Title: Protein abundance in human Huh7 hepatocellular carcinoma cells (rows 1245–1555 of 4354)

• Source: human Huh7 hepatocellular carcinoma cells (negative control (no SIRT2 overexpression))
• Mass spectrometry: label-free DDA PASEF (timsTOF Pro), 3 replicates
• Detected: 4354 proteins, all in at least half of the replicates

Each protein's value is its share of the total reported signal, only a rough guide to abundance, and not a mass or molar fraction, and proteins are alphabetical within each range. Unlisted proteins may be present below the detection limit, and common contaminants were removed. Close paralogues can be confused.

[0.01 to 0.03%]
• A1CF
• A2M
• ABCF1
• ACP2
• ADAM10
• ADSL
• AFG3L2
• AKAP1
• AKR1C2
• ALDH9A1
• ANXA11
• AP2B1
• AP2M1
• AP2S1
• APOB
• APOO
• APOOL
• ARPC1B
• AS3MT
• ATAD1
• ATG9A
• ATP5MJ
• ATP6V0A1
• AURKA
• BAG2
• BAK1
• BCAT2
• BRI3BP
• BZW1
• CAT
• CBR1
• CCPG1
• CD59
• CD63
• CDIPT
• CEBPZ
• CHORDC1
• CLCC1
• CLPTM1
• CMPK1
• CNBP
• CNP
• CNTN1
• COA3
• COPB2
• COPE
• CPNE1
• CPNE3
• CPSF6
• CRTAP
• CSNK2A1
• CSNK2A2
• CSTF3
• CTNNB1
• CTNNBL1
• CUL4A
• CYP51A1
• DBT
• DDRGK1
• DDX1
• DDX23
• DDX39A
• DDX47
• DDX52
• DDX6
• DERL2
• DHX30
• DIAPH1
• DNAJA2
• DNAJA3
• DNAJC5
• DOCK7
• DSC2
• DTYMK
• ECHDC1
• EIF3E
• EIF3K
• EIF3L
• EIF4E
• EMC10
• EMC2
• EMC4
• EML4
• EP300
• ERCC3
• EWSR1
• EXOSC3
• FAM3C
• FASTKD5
• FDPS
• FKBP8
• FLOT2
• FNDC3B
• FSCN1
• G6PD
• GATM
• GBA1
• GDF15
• GET3
• GFM2
• GFPT1
• GLA
• GOLGA2
• GOLT1B
• GOSR1
• GRHPR
• GRWD1
• HARS1
• HDAC2
• HDHD5
• HEXA
• HMOX1
• HMOX2
• HSPA13
• HTATIP2
• IDE
• IDH3G
• IMP4
• ISCU
• KDELR2
• KIN
• KRR1
• KTN1
• KYAT3
• LAMC1
• LAMTOR2
• LAMTOR5
• LBR
• LEMD2
• LIN28B
• LRP1
• LSM4
• LUC7L2
• LYAR
• MAGEA10
• MAIP1
• MAN1A1
• MAPK1
• MARCHF5
• MCM2
• MEMO1
• MPHOSPH10
• MRPL15
• MRPL20
• MRPL38
• MRPL39
• MRPL45
• MRPL46
• MRPS10
• MRPS25
• MRPS26
• MRPS27
• MRPS34
• MRPS35
• MRPS6
• MRS2
• MSH6
• MTHFD2
• MYADM
• MYO1C
• MYO6
• NASP
• NDUFA10
• NDUFA11
• NDUFA3
• NDUFA6
• NDUFA8
• NDUFAF3
• NDUFAF4
• NDUFB1
• NDUFB7
• NDUFB8
• NDUFB9
• NDUFC2
• NDUFS4
• NFS1
• NFU1
• NIPSNAP2
• NMT1
• NOL6
• NPEPPS
• NQO1
• NSA2
• NSDHL
• NSUN2
• NUP160
• NUP210
• NUP50
• NUP54
• NUP98
• NXF1
• OGDH
• OGT
• PAFAH1B2
• PAXIP1
• PCM1
• PCYT2
• PDCD6
• PFKL
• PICALM
• PIGT
• PITRM1
• PKP2
• PLLP
• PLOD1
• PLOD3
• POLDIP2
• POLG
• POLR1C
• PPAN
• PPIE
• PPM1G
• PPP1CB
• PPP4R2
• PRCP
• PRDX2
• PRPF4
• PRPF6
• PSAP
• PSMA2
• PSMD8
• PSPH
• PTGES2
• PTPN1
• PYGB
• QKI
• RAB18
• RAB21
• RAB5A
• RAE1
• RALB
• RBM12
• RBM15
• RBM28
• RBM4
• RBM6
• RCOR1
• RETSAT
• RFC4
• RPRD1B
• RRAS
• RRP1B
• RRP9
• RSL24D1
• RTF1
• SACM1L
• SARS1
• SART1
• SCAF4
• SCAMP2
• SCAMP3
• SCCPDH
• SCYL2
• SEC16A
• SEC23A
• SEL1L
• SERBP1
• SF3B4
• SGPL1
• SLC25A15
• SLC35A4
• SNAP23
• SNRPB2
• SPR
• SRM
• SRSF11
• STARD3NL
• STX5
• SUGT1
• SUPT6H
• SYVN1
• TBL3
• TCERG1
• TES
• TFAM
• TFG
• THOC7
• TIAL1
• TIMM17B
• TIMMDC1
• TMEM106B
• TMEM214
• TOP2B
• TOR1AIP2
• TPP1
• TPP2
• TSN
• TXNDC17
• TXNL1
• TXNRD1
• UBA2
• UBE2K
• UBE2L3
• UBE4A
• UQCRH
• USP39
• UTP15
• UTP4
• VAMP8
• VMA21
• VMP1
• VPS13C
• VPS26A
• VPS35
• WBP11
• WDR3
• WDR46
• YARS2
• YIPF6
• ZFR
• ZRANB2